## Col1a2 – Collagen alpha-2(I) chain in Rattus norvegicus

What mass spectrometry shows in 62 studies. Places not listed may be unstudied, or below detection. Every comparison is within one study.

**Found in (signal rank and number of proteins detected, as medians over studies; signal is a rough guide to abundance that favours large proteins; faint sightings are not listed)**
tendon | rank 2 of 220 (1 study)
biotube graft | rank 10 of 1600 (1 study)
tibialis anterior muscle | rank 10 of 640 (1 study)
muscle | rank 33 of 1400 (1 study)
colon | rank 43 of 1800 (1 study)
submandibular gland | rank 71 of 4700 (1 study)
testis | rank 70 of 3000 (4 studies, 31 to 100)
cardiac fibroblasts | rank 67 of 2800 (1 study)
skeletal muscle | rank 82 of 2600 (2 studies, 26 to 140)
trigeminal ganglion | rank 140 of 4800 (1 study)
cardiomyocyte-neuron co-culture | rank 120 of 2500 (1 study)
bone marrow mesenchymal stromal cells | rank 320 of 7300 (1 study)
periodontal ligament | rank 65 of 190 (1 study)
astrocytes | rank 240 of 2200 (2 studies, 200 to 270)
lung | rank 380 of 5100 (3 studies, 42 to 2100)
cochlea | rank 290 of 2000 (1 study)
prostate | rank 400 of 3900 (1 study)
ependymal cells | rank 220 of 1100 (1 study)
heart | rank 420 of 4000 (9 studies, middle half 300 to 850)
cerebrospinal fluid | rank 160 of 480 (1 study)
plantaris muscle | rank 250 of 1100 (1 study)
spleen | rank 450 of 2600 (1 study)
kidney | rank 540 of 2900 (5 studies, 140 to 840)
glomerulus | rank 800 of 6200 (1 study)
cardiomyocytes | rank 720 of 3500 (4 studies, 140 to 2000)
ovary | rank 640 of 2400 (1 study)
atrial cardiomyocytes | rank 880 of 4400 (1 study)
cerebral cortex | rank 1100 of 3900 (1 study)
heart left ventricle | rank 1000 of 3300 (3 studies, 930 to 1900)
spinal cord | rank 1500 of 5500 (2 studies, 390 to 2600)
kidney tubules | rank 1800 of 5900 (1 study)
liver | rank 1500 of 3200 (8 studies, middle half 1100 to 1900)
lateral septum | rank 1700 of 3800 (1 study)
left atrium | rank 2100 of 5600 (1 study)
heart primordium | rank 2500 of 7200 (1 study)
medial prefrontal cortex | rank 2100 of 4500 (1 study)
right atrium | rank 2400 of 5700 (1 study)
primitive heart tube | rank 2800 of 7100 (1 study)
cultured neuronal cells | rank 3100 of 6300 (1 study)
right ventricle | rank 2800 of 5300 (1 study)
left ventricle | rank 3100 of 5400 (1 study)
hippocampus | rank 3200 of 5600 (3 studies, 2300 to 4200)
neurointermediate lobe of pituitary | rank 4200 of 7000 (1 study)

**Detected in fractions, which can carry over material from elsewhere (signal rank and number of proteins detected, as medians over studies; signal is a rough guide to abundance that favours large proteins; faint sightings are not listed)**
adrenal cortex, extracellular matrix | rank 1 of 170 (1 study)
neonatal ventricular myocytes, culture medium | rank 3 of 620 (1 study)
cultured neuronal cells, culture medium | rank 86 of 2900 (1 study)
spleen, extracellular matrix extract | rank 44 of 480 (1 study)
cardiomyocytes, membranes and myofilaments | rank 140 of 1500 (1 study)
NCI-H358 cells in decellularized lung scaffold, extracellular matrix extract (Homo sapiens with Rattus norvegicus) | rank 500 of 3000 (1 study)

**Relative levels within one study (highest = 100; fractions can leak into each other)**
skeletal muscle 100, testis 81, heart 40, lung 22, down to brain 1
skeletal muscle 100, testis 16, lung 12, kidney 2
testis 100, kidney 62, brain 21, liver 21

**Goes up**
MCAO with 7 days reperfusion vs sham — right cerebral cortex of adult rats — 1.6x (n=4)
MCAO with 14 days reperfusion vs sham — right cerebral cortex of adult rats — 1.9x (n=4)
myocardial infarction vs sham operation, 15 days after operation — heart tissue of rats — 2.2x (n=3)
15 days vs day of myocardial infarction, untreated — heart tissue of rats — 3.4x (n=3)
doxorubicin vs saline — hearts of young Sprague-Dawley rats, males and females pooled — 1.6x (n=6)
Tbx18 transduction vs GFP transduction — neonatal rat ventricular myocytes in culture — 2.4x (n=5)

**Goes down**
collagenase (24 h) vs untreated — precision-cut liver slices from adult Wistar rats cultured ex vivo — 4.5x (n=3)
collagenase plus benzonase (24 h) vs untreated — precision-cut liver slices from adult Wistar rats cultured ex vivo — 4.4x (n=3)

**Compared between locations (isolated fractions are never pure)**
outer fraction vs inner fraction — decellularized extracellular matrix from adult Sprague-Dawley rat adrenal cortex — 3.7x higher (n=6)
C6 glioma cells vs astrocytes — Rattus norvegicus — quantified only in Astrocytes alone (n=11)
cardiac fibroblasts vs cardiomyocytes — Rattus norvegicus — 1.8x higher (n=3)
kidney vs lung — Rattus norvegicus — 2.2x lower (n=8, technical repeats)
tubules vs glomeruli, after ex vivo perifusion — Rattus norvegicus — 3.3x lower (n=3)
left atrium vs left ventricle — heart tissue of rats — 2.2x higher (n=3)
liver vs brain — Rattus norvegicus — 9.2x higher (n=8, technical repeats)
lung vs kidney — Rattus norvegicus — 6.7x higher (n=4)
skeletal muscle vs liver, both fresh frozen — Rattus norvegicus — 110x higher (n=4)
skeletal muscle vs heart — Rattus norvegicus — 2.9x higher (n=8, technical repeats)
leg muscle vs kidney — Rattus norvegicus — 65x higher (n=4)
testis vs liver, both fresh frozen — Rattus norvegicus — 14x higher (n=4)
testis vs kidney — Rattus norvegicus — 9.8x higher (n=4)